## Mus musculus Tox3 TOX high mobility group box family member 3 [Q80W03]

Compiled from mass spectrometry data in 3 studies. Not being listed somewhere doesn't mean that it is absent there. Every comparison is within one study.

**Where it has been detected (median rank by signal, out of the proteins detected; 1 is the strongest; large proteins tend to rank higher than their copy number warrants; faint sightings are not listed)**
• pancreatic epithelial cells | rank 2500 of 5400 (1 study)
• mini-oocytes | rank 3700 of 6000 (1 study)
• NIH-3T3 cells | rank 4300 of 6800 (1 study)